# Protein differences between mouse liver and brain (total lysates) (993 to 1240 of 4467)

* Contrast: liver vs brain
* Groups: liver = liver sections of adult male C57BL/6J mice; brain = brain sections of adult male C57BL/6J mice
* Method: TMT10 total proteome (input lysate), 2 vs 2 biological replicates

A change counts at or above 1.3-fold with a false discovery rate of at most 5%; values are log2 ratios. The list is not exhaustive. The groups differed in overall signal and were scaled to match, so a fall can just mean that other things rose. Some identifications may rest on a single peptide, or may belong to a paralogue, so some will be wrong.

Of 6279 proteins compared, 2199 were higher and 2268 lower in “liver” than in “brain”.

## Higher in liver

| gene name | protein id | description | log2 ratio | replicates agreeing |
| --- | --- | --- | --- | --- |
| Gvin1 | L7N451 | Interferon-induced very large GTPase 1 | +2.2 | 2/2 |
| Cd44 | A2APM1 | CD44 antigen | +2.2 | 2/2 |
| Tapbp | Q3TCU5 | Tapasin | +2.2 | 2/2 |
| Ces2b | Q6PDB7 | Carboxylic ester hydrolase | +2.2 | 2/2 |
| Gclc | P97494 | Glutamate--cysteine ligase catalytic subunit | +2.2 | 2/2 |
| Rps12 | P63323 | Small ribosomal subunit protein eS12 | +2.2 | 2/2 |
| Snd1 | Q78PY7 | Staphylococcal nuclease domain-containing protein 1 | +2.2 | 2/2 |
| Fmo1 | P50285 | Flavin-containing monooxygenase 1 | +2.2 | 2/2 |
| Inhca | D3YY36 | Protein 1300017J02Rik | +2.2 | 2/2 |
| Hdlbp | Q3U4Z7 | High density lipoprotein (HDL) binding protein, isoform CRA_d | +2.2 | 2/2 |
| Hmgcl | P38060 | Hydroxymethylglutaryl-CoA lyase, mitochondrial | +2.2 | 2/2 |
| Vsig4 | F6TUL9 | Protein Vsig4 | +2.2 | 2/2 |
| Crp | P14847 | C-reactive protein | +2.2 | 2/2 |
| Mgat2 | Q921V5 | Alpha-1,6-mannosyl-glycoprotein 2-beta-N-acetylglucosaminyltransferase | +2.2 | 2/2 |
| C3 | P01027 | Complement C3 | +2.2 | 2/2 |
| Mogs | Q80UM7 | Mannosyl-oligosaccharide glucosidase | +2.2 | 2/2 |
| Abhd14b | A0A087WPF8 | Protein ABHD14B | +2.2 | 2/2 |
| Entpd5 | Q3TQC7 | Ectonucleoside triphosphate diphosphohydrolase 5 | +2.2 | 2/2 |
| Fn1 | A0A087WSN6 | Fibronectin | +2.2 | 2/2 |
| Rpn1 | Q91YQ5 | Dolichyl-diphosphooligosaccharide--protein glycosyltransferase subunit 1 | +2.2 | 2/2 |
| Lima1 | Q9ERG0 | LIM domain and actin-binding protein 1 | +2.1 | 2/2 |
| Elmo3 | Q8BYZ7 | Engulfment and cell motility protein 3 | +2.1 | 2/2 |
| Trim14 | Q8BVW3 | Tripartite motif-containing protein 14 | +2.1 | 2/2 |
| Sec24a | A2AA71 | Protein transport protein Sec24A | +2.1 | 2/2 |
| St6galnac2 | P70277 | Alpha-N-acetylgalactosaminide alpha-2,6-sialyltransferase 2 | +2.1 | 2/2 |
| Sts | P50427 | Steryl-sulfatase | +2.1 | 2/2 |
| Rpl8 | P62918 | Large ribosomal subunit protein uL2 | +2.1 | 2/2 |
| Fads1 | Q920L1 | Acyl-CoA (8-3)-desaturase | +2.1 | 2/2 |
| Dera | Q91YP3 | Deoxyribose-phosphate aldolase | +2.1 | 2/2 |
| Aldoart1 | A6ZI46 | Fructose-bisphosphate aldolase | +2.1 | 2/2 |
| Bckdhb | Q6P3A8 | 2-oxoisovalerate dehydrogenase subunit beta, mitochondrial | +2.1 | 2/2 |
| Spcs1 | A0A0R4J2A1 | Signal peptidase complex subunit 1 | +2.1 | 2/2 |
| Chdh | Q8BJ64 | Choline dehydrogenase, mitochondrial | +2.1 | 2/2 |
| Pqlc1 | D3YYH5 | PQ-loop repeat-containing protein 1 | +2.1 | 2/2 |
| Ctage5 | E9Q3S2 | cTAGE family member 5 | +2.1 | 2/2 |
| Naglu | O88325 | Alpha-N-acetylglucosaminidase | +2.1 | 2/2 |
| Nat8f5 | Q9QXS8 | Probable N-acetyltransferase family 8 member 5 | +2.1 | 2/2 |
| Cast | P51125 | Calpastatin | +2.1 | 2/2 |
| Parp3 | Q3ULW8 | Protein mono-ADP-ribosyltransferase PARP3 | +2.1 | 2/2 |
| Lman2 | Q9DBH5 | Vesicular integral-membrane protein VIP36 | +2.1 | 2/2 |
| Fam210b | Q9D8B6 | Protein FAM210B, mitochondrial | +2.1 | 2/2 |
| C4b | P01029 | Complement C4-B | +2.1 | 2/2 |
| Rdh10 | Q8VCH7 | Retinol dehydrogenase 10 | +2.1 | 2/2 |
| Slc25a17 | O70579 | Peroxisomal membrane protein PMP34 | +2.1 | 2/2 |
| Fga | E9PV24 | Fibrinogen alpha chain | +2.1 | 2/2 |
| Ugp2 | Q91ZJ5 | UTP--glucose-1-phosphate uridylyltransferase | +2.1 | 2/2 |
| Apcs | P12246 | Serum amyloid P-component | +2.1 | 2/2 |
| Mug1 | P28665 | Murinoglobulin-1 | +2.1 | 2/2 |
| Rps26 | P62855 | Small ribosomal subunit protein eS26 | +2.1 | 2/2 |
| Txndc12 | Q9CQU0 | Thioredoxin domain-containing protein 12 | +2.1 | 2/2 |
| Ttc38 | A3KMP2 | Tetratricopeptide repeat protein 38 | +2.1 | 2/2 |
| Nifk | Q91VE6 | MKI67 FHA domain-interacting nucleolar phosphoprotein | +2.1 | 2/2 |
| Rpl21 | O09167 | Large ribosomal subunit protein eL21 | +2.1 | 2/2 |
| Bst2 | Q8R2Q8 | Bone marrow stromal antigen 2 | +2.1 | 2/2 |
| C9 | A0A0R4J032 | Complement component 9 | +2.1 | 2/2 |
| Rps27l | D3YYB0 | 40S ribosomal protein S27 | +2.1 | 2/2 |
| Tmed5 | A2RS96 | Transmembrane emp24 domain-containing protein 5 | +2.1 | 2/2 |
| Rpl5 | P47962 | Large ribosomal subunit protein uL18 | +2.1 | 2/2 |
| Mthfsl | L7N466 | 5-formyltetrahydrofolate cyclo-ligase | +2.1 | 2/2 |
| Tlcd2 | Q8VC26 | TLC domain-containing protein 2 | +2.1 | 2/2 |
| Dnajc25 | A2ALW5 | DnaJ homolog subfamily C member 25 | +2.1 | 2/2 |
| Papss2 | O88428 | Bifunctional 3'-phosphoadenosine 5'-phosphosulfate synthase 2 | +2.0 | 2/2 |
| Scpep1 | Q920A5 | Retinoid-inducible serine carboxypeptidase | +2.0 | 2/2 |
| Rab32 | Q0PD23 | RAB32, member RAS oncogene family | +2.0 | 2/2 |
| Csrp2 | P97314 | Cysteine and glycine-rich protein 2 | +2.0 | 2/2 |
| Pxmp4 | Q9JJW0 | Peroxisomal membrane protein 4 | +2.0 | 2/2 |
| Vnn1 | Q9Z0K8 | Pantetheinase | +2.0 | 2/2 |
| Serpind1 | P49182 | Heparin cofactor 2 | +2.0 | 2/2 |
| Cbs | Q91WT9 | Cystathionine beta-synthase | +2.0 | 2/2 |
| Sdf2l1 | Q9ESP1 | Stromal cell-derived factor 2-like protein 1 | +2.0 | 2/2 |
| Ddi2 | A2ADY9 | Protein DDI1 homolog 2 | +2.0 | 2/2 |
| Fasn | P19096 | Fatty acid synthase | +2.0 | 2/2 |
| Dio1 | A0A0R4J110 | Iodothyronine deiodinase | +2.0 | 2/2 |
| Srpra | Q9DBG7 | Signal recognition particle receptor subunit alpha | +2.0 | 2/2 |
| Gale | Q8R059 | UDP-glucose 4-epimerase | +2.0 | 2/2 |
| Mtus1 | A0A0R4J1L9 | Microtubule-associated tumor suppressor 1 homolog | +2.0 | 2/2 |
| Pipox | Q3UEJ8 | Peroxisomal sarcosine oxidase | +2.0 | 2/2 |
| Lurap1l | Q8K2P1 | Leucine rich adaptor protein 1-like | +2.0 | 2/2 |
| Derl1 | Q99J56 | Derlin-1 | +2.0 | 2/2 |
| Rbpms | Q9WVB0 | RNA-binding protein with multiple splicing | +2.0 | 2/2 |
| Acnat1 | A2AKK5 | Acyl-coenzyme A amino acid N-acyltransferase 1 | +2.0 | 2/2 |
| Hspa5 | P20029 | Endoplasmic reticulum chaperone BiP | +2.0 | 2/2 |
| Decr1 | Q4FJK0 | 2,4-dienoyl-CoA reductase, mitochondrial | +2.0 | 2/2 |
| Sqor | Q9R112 | Sulfide:quinone oxidoreductase, mitochondrial | +2.0 | 2/2 |
| Asph | A2AL85 | Aspartyl/asparaginyl beta-hydroxylase | +2.0 | 2/2 |
| Lgals8 | A8DIL0 | Galectin | +2.0 | 2/2 |
| Ecel1 | Q9JMI0 | Endothelin-converting enzyme-like 1 | +2.0 | 2/2 |
| Dennd2a | Q8C4S8 | DENN domain-containing protein 2A | +2.0 | 2/2 |
| Man1a1 | P45700 | Mannosyl-oligosaccharide 1,2-alpha-mannosidase IA | +2.0 | 2/2 |
| Slc25a1 | Q8JZU2 | Tricarboxylate transport protein, mitochondrial | +2.0 | 2/2 |
| Larp4 | E9Q066 | La-related protein 4 | +2.0 | 2/2 |
| Rpl27a | P14115 | Large ribosomal subunit protein uL15 | +2.0 | 2/2 |
| Gch1 | Q05915 | GTP cyclohydrolase 1 | +2.0 | 2/2 |
| Cpn2 | Q9DBB9 | Carboxypeptidase N subunit 2 | +2.0 | 2/2 |
| Ergic3 | Q9CQE7 | Endoplasmic reticulum-Golgi intermediate compartment protein 3 | +2.0 | 2/2 |
| Arpc1b | Q91Z25 | Actin-related protein 2/3 complex subunit 1B | +2.0 | 2/2 |
| Acsm5 | Q8BGA8 | Acyl-coenzyme A synthetase ACSM5, mitochondrial | +2.0 | 2/2 |
| St3gal1 | P54751 | CMP-N-acetylneuraminate-beta-galactosamide-alpha-2,3-sialyltransferase 1 | +2.0 | 2/2 |
| Faah | O08914 | Fatty-acid amide hydrolase 1 | +2.0 | 2/2 |
| Nop14 | Q8R3N1 | Nucleolar protein 14 | +2.0 | 2/2 |
| Eif2d | A0A0R4J298 | Eukaryotic translation initiation factor 2D | +2.0 | 2/2 |
| Deptor | Q570Y9 | DEP domain-containing mTOR-interacting protein | +2.0 | 2/2 |
| Sntb1 | Q99L88 | Beta-1-syntrophin | +2.0 | 2/2 |
| Keg1 | Q9DCY0 | Glycine N-acyltransferase-like protein Keg1 | +2.0 | 2/2 |
| Gpt2 | Q8BGT5 | Alanine aminotransferase 2 | +2.0 | 2/2 |
| Acad10 | Q8K370 | Acyl-CoA dehydrogenase family member 10 | +2.0 | 2/2 |
| Tmem176a | A0A0N4SVU8 | Transmembrane protein 176A | +2.0 | 2/2 |
| Nop2 | E9QN31 | Probable 28S rRNA (cytosine-C(5))-methyltransferase | +2.0 | 2/2 |
| Cald1 | E9QA15 | Protein Cald1 | +2.0 | 2/2 |
| Kng2 | Q6S9I0 | Kng2 protein | +2.0 | 2/2 |
| Rps4x | P62702 | Small ribosomal subunit protein eS4 | +2.0 | 2/2 |
| Lipc | P27656 | Hepatic triacylglycerol lipase | +2.0 | 2/2 |
| Rps15 | D3YTQ9 | 40S ribosomal protein S15 | +2.0 | 2/2 |
| Retsat | Q64FW2 | All-trans-retinol 13,14-reductase | +2.0 | 2/2 |
| Tf | Q921I1 | Serotransferrin | +2.0 | 2/2 |
| Slc31a1 | A8Y5P1 | High affinity copper uptake protein 1 | +2.0 | 2/2 |
| Nt5dc1 | E9QN01 | 5'-nucleotidase domain-containing protein 1 | +2.0 | 2/2 |
| Slc43a1 | A2ATS4 | Large neutral amino acids transporter small subunit 3 | +2.0 | 2/2 |
| Ido2 | Q8R0V5 | Indoleamine 2,3-dioxygenase 2 | +2.0 | 2/2 |
| Man2b1 | O09159 | Lysosomal alpha-mannosidase | +2.0 | 2/2 |
| Slc37a4 | Q9D1F9 | Protein Slc37a4 | +2.0 | 2/2 |
| Plg | P20918 | Plasminogen | +2.0 | 2/2 |
| Manba | A0A0R4J092 | Beta-mannosidase | +2.0 | 2/2 |
| Kdelr1 | Q99JH8 | ER lumen protein-retaining receptor 1 | +2.0 | 2/2 |

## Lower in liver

| symbol | accession | protein | log2 ratio | replicates agreeing |
| --- | --- | --- | --- | --- |
| Ppp1r9a | H3BJD6 | Protein Ppp1r9a | -2.5 | 2/2 |
| Isyna1 | Q9JHU9 | Inositol-3-phosphate synthase 1 | -2.5 | 2/2 |
| Gdi1 | P50396 | Rab GDP dissociation inhibitor alpha | -2.5 | 2/2 |
| Psat1 | Q543K5 | Phosphoserine aminotransferase | -2.5 | 2/2 |
| Fmn2 | Q9JL04 | Formin-2 | -2.5 | 2/2 |
| Acot7 | E9PYH2 | Cytosolic acyl coenzyme A thioester hydrolase | -2.5 | 2/2 |
| Dusp15 | Q8R4V2 | Dual specificity protein phosphatase 15 | -2.5 | 2/2 |
| Kctd4 | Q9D7X1 | BTB/POZ domain-containing protein KCTD4 | -2.5 | 2/2 |
| Phyhip | B9EIC7 | Phytanoyl-CoA hydroxylase-interacting protein | -2.5 | 2/2 |
| Flrt1 | Q6RKD8 | Leucine-rich repeat transmembrane protein FLRT1 | -2.5 | 2/2 |
| Sgsm1 | B2RQR5 | Small G protein signaling modulator 1 | -2.5 | 2/2 |
| Smpd3 | Q9JJY3 | Sphingomyelin phosphodiesterase 3 | -2.5 | 2/2 |
| Ndrg3 | Q544I1 | Protein NDRG3 | -2.5 | 2/2 |
| Oprl1 | B0R0C0 | Nociceptin receptor | -2.5 | 2/2 |
| Shank2 | D3Z5K9 | SH3 and multiple ankyrin repeat domains protein 2 | -2.5 | 2/2 |
| Kcnma1 | A0A087WQ41 | Calcium-activated potassium channel subunit alpha-1 | -2.5 | 2/2 |
| Mapre2 | D3YYK8 | Microtubule-associated protein RP/EB family member 2 | -2.5 | 2/2 |
| Pcdh17 | E9PXF0 | Protein Pcdh17 | -2.5 | 2/2 |
| Kcna6 | Q61923 | Potassium voltage-gated channel subfamily A member 6 | -2.5 | 2/2 |
| Dgkb | Q6NS52 | Diacylglycerol kinase beta | -2.4 | 2/2 |
| Ocrl | Q6NVF0 | Inositol polyphosphate 5-phosphatase OCRL | -2.4 | 2/2 |
| Magi2 | A0A0G2JE00 | Membrane-associated guanylate kinase, WW and PDZ domain-containing protein 2 | -2.4 | 2/2 |
| Kalrn | A2CG49 | Kalirin | -2.4 | 2/2 |
| Slc25a27 | Q9D6D0 | Mitochondrial uncoupling protein 4 | -2.4 | 2/2 |
| Wdr37 | Q8CBE3 | WD repeat-containing protein 37 | -2.4 | 2/2 |
| Lrp1b | A2API5 | Low-density lipoprotein receptor-related protein 1B | -2.4 | 2/2 |
| Cacnb2 | C7IVS7 | Calcium channel voltage-dependent beta 2 subunit | -2.4 | 2/2 |
| Kif1a | G3UW47 | Kinesin family member 1A | -2.4 | 2/2 |
| Ankrd29 | D3YVV3 | Protein Ankrd29 | -2.4 | 2/2 |
| Syngap1 | A0A0J9YVH8 | Ras/Rap GTPase-activating protein SynGAP | -2.4 | 2/2 |
| Cacnb3 | D3Z3Z3 | Voltage-dependent L-type calcium channel subunit beta-3 | -2.4 | 2/2 |
| Pclo | Q9QYX7 | Protein piccolo | -2.4 | 2/2 |
| Elapor2 | E9PUJ3 | Protein 9330182L06Rik | -2.4 | 2/2 |
| Gprc5b | Q923Z0 | G-protein coupled receptor family C group 5 member B | -2.4 | 2/2 |
| Kcnj13 | P86046 | Inward rectifier potassium channel 13 | -2.4 | 2/2 |
| Agap2 | Q3UHD9 | Arf-GAP with GTPase, ANK repeat and PH domain-containing protein 2 | -2.4 | 2/2 |
| Ajm1 | A2AJA9 | Apical junction component 1 homolog | -2.4 | 2/2 |
| Nbea | Q9EPN1 | Neurobeachin | -2.4 | 2/2 |
| Cd47 | Q61735 | Leukocyte surface antigen CD47 | -2.4 | 2/2 |
| Myadm | O35682 | Myeloid-associated differentiation marker | -2.4 | 2/2 |
| Tcp11l1 | Q8BTG3 | T-complex protein 11-like protein 1 | -2.4 | 2/2 |
| Gabra3 | B1AVY2 | Gamma-aminobutyric acid receptor subunit alpha-3 | -2.4 | 2/2 |
| Olfm1 | O88998 | Noelin | -2.4 | 2/2 |
| Stmn2 | P55821 | Stathmin-2 | -2.4 | 2/2 |
| Wdr54 | D3Z394 | WD repeat-containing protein 54 | -2.4 | 2/2 |
| Ildr2 | A0A0A6YVY9 | Immunoglobulin-like domain-containing receptor 2 | -2.4 | 2/2 |
| Elfn2 | Q68FM6 | Protein phosphatase 1 regulatory subunit 29 | -2.4 | 2/2 |
| Calb2 | Q08331 | Calretinin | -2.4 | 2/2 |
| Plpp3 | Q99JY8 | Phospholipid phosphatase 3 | -2.4 | 2/2 |
| Spock2 | F6SLR4 | Testican-2 | -2.4 | 2/2 |
| Syt7 | Q9R0N7 | Synaptotagmin-7 | -2.4 | 2/2 |
| Cntn2 | Q61330 | Contactin-2 | -2.4 | 2/2 |
| Ap2a1 | P17426 | AP-2 complex subunit alpha-1 | -2.4 | 2/2 |
| Katnb1 | Q8BG40 | Katanin p80 WD40 repeat-containing subunit B1 | -2.4 | 2/2 |
| Stmn3 | O70166 | Stathmin-3 | -2.4 | 2/2 |
| Wnk2 | E0CYT1 | Serine/threonine-protein kinase WNK2 | -2.4 | 2/2 |
| Tmeff1 | Q6PFE7 | Tomoregulin-1 | -2.4 | 2/2 |
| Prph | G3X981 | Peripherin | -2.4 | 2/2 |
| Src | P05480 | Proto-oncogene tyrosine-protein kinase Src | -2.4 | 2/2 |
| Mark1 | Q8VHJ5 | Serine/threonine-protein kinase MARK1 | -2.4 | 2/2 |
| Kank4 | Q6P9J5 | KN motif and ankyrin repeat domain-containing protein 4 | -2.4 | 2/2 |
| Slc6a9 | P28571 | Sodium- and chloride-dependent glycine transporter 1 | -2.4 | 2/2 |
| Adgra1 | Q8C4G9 | Adhesion G protein-coupled receptor A1 | -2.4 | 2/2 |
| Atp2b4 | E9Q828 | Calcium-transporting ATPase | -2.4 | 2/2 |
| Pde6d | O55057 | Retinal rod rhodopsin-sensitive cGMP 3',5'-cyclic phosphodiesterase subunit delta | -2.4 | 2/2 |
| Gpr37l1 | Q99JG2 | G-protein coupled receptor 37-like 1 | -2.4 | 2/2 |
| Fabp7 | E9Q0H6 | Fatty acid-binding protein, brain | -2.4 | 2/2 |
| Hspa12a | Q8K0U4 | Heat shock 70 kDa protein 12A | -2.4 | 2/2 |
| Gnai1 | B2RSH2 | Guanine nucleotide-binding protein G(i) subunit alpha-1 | -2.4 | 2/2 |
| Sgip1 | Q8VD37 | SH3-containing GRB2-like protein 3-interacting protein 1 | -2.4 | 2/2 |
| Jph3 | Q9ET77 | Junctophilin-3 | -2.4 | 2/2 |
| Tmem132a | D3Z4S6 | Transmembrane protein 132A | -2.3 | 2/2 |
| Ak5 | Q920P5 | Adenylate kinase isoenzyme 5 | -2.3 | 2/2 |
| Ccdc136 | A0A0N4SW14 | Coiled-coil domain-containing protein 136 | -2.3 | 2/2 |
| Atp2b1 | G5E829 | Plasma membrane calcium-transporting ATPase 1 | -2.3 | 2/2 |
| Csnk1g1 | A0A0U1RNW0 | Casein kinase I isoform gamma-1 | -2.3 | 2/2 |
| Pcdh9 | A0A0A6YWM0 | Protein Pcdh9 | -2.3 | 2/2 |
| Pcdh10 | E9PX28 | Protein Pcdh10 | -2.3 | 2/2 |
| Efr3b | Q6ZQ18 | Protein EFR3 homolog B | -2.3 | 2/2 |
| Slc30a3 | P97441 | Probable proton-coupled zinc antiporter SLC30A3 | -2.3 | 2/2 |
| Dgki | D3YWQ0 | Diacylglycerol kinase iota | -2.3 | 2/2 |
| Ark2n | Q8BH50 | Protein ARK2N | -2.3 | 2/2 |
| Slc7a5 | Q9Z127 | Large neutral amino acids transporter small subunit 1 | -2.3 | 2/2 |
| Atcay | Q8BHE3 | Caytaxin | -2.3 | 2/2 |
| Hapln2 | B2RRU7 | Hyaluronan and proteoglycan link protein 2 | -2.3 | 2/2 |
| Psd3 | E9PUC5 | PH and SEC7 domain-containing protein 3 | -2.3 | 2/2 |
| Rcn2 | Q8BP92 | Reticulocalbin-2 | -2.3 | 2/2 |
| Tdrkh | A0A0G2JFB2 | Tudor and KH domain-containing protein | -2.3 | 2/2 |
| Cacna2d3 | Q9Z1L5 | Voltage-dependent calcium channel subunit alpha-2/delta-3 | -2.3 | 2/2 |
| Ppm1h | Q3UYC0 | Protein phosphatase 1H | -2.3 | 2/2 |
| Syt12 | Q14AG7 | Synaptotagmin XII | -2.3 | 2/2 |
| Pmm1 | O35621 | Phosphomannomutase 1 | -2.3 | 2/2 |
| Dtna | Q8CFR5 | Dystrobrevin | -2.3 | 2/2 |
| Pygb | Q8CI94 | Glycogen phosphorylase, brain form | -2.3 | 2/2 |
| Kcna4 | Q61423 | Potassium voltage-gated channel subfamily A member 4 | -2.3 | 2/2 |
| Limch1 | D3YU22 | LIM and calponin homology domains-containing protein 1 | -2.3 | 2/2 |
| Rasgrp1 | G3UYC3 | RAS guanyl-releasing protein 1 | -2.3 | 2/2 |
| Lgalsl | Q8VED9 | Galectin-related protein | -2.3 | 2/2 |
| Acsbg1 | Q99PU5 | Long-chain-fatty-acid--CoA ligase ACSBG1 | -2.3 | 2/2 |
| Aamdc | D3YX09 | Mth938 domain-containing protein | -2.3 | 2/2 |
| Srgap3 | E9QN14 | SLIT-ROBO Rho GTPase-activating protein 3 | -2.3 | 2/2 |
| 5031439G07Rik | B1APX2 | Protein 5031439G07Rik | -2.3 | 2/2 |
| Clmp | Q8R373 | CXADR-like membrane protein | -2.3 | 2/2 |
| Bmpr2 | O35607 | Bone morphogenetic protein receptor type-2 | -2.3 | 2/2 |
| Ank | Q3UG85 | Progressive ankylosis | -2.3 | 2/2 |
| Dlg3 | A2BEE9 | Disks large homolog 3 | -2.3 | 2/2 |
| Apba1 | B2RUJ5 | Amyloid-beta A4 precursor protein-binding family A member 1 | -2.3 | 2/2 |
| Mtmr7 | G3V027 | Myotubularin-related protein 7 | -2.3 | 2/2 |
| Bcan | Q61361 | Brevican core protein | -2.3 | 2/2 |
| Nckipsd | Q9ESJ4 | NCK-interacting protein with SH3 domain | -2.3 | 2/2 |
| Rgs6 | A0A087WNZ9 | Regulator of G-protein-signaling 6 | -2.3 | 2/2 |
| Pcmt1 | E0CYV0 | Protein-L-isoaspartate O-methyltransferase | -2.3 | 2/2 |
| Ahi1 | E9QP54 | Jouberin | -2.3 | 2/2 |
| Atp2b3 | A2ALL9 | Calcium-transporting ATPase | -2.3 | 2/2 |
| Padi2 | Q08642 | Protein-arginine deiminase type-2 | -2.3 | 2/2 |
| Map2k1 | P31938 | Dual specificity mitogen-activated protein kinase kinase 1 | -2.3 | 2/2 |
| Nat14 | A0A140LHW7 | N-acetyltransferase 14 | -2.3 | 2/2 |
| Tuba4a | A0A0A0MQA5 | Tubulin alpha-4A chain | -2.3 | 2/2 |
| Sncg | Q5GQ64 | Gamma-synuclein | -2.3 | 2/2 |
| Hdgfl3 | Q9JMG7 | Hepatoma-derived growth factor-related protein 3 | -2.3 | 2/2 |
| Epdr1 | Q99M71 | Mammalian ependymin-related protein 1 | -2.3 | 2/2 |
| Sfxn3 | Q3U4F0 | Sideroflexin-3 | -2.3 | 2/2 |
| Tbc1d10b | Q8BHL3 | TBC1 domain family member 10B | -2.3 | 2/2 |
| Ptpn5 | P54830 | Tyrosine-protein phosphatase non-receptor type 5 | -2.3 | 2/2 |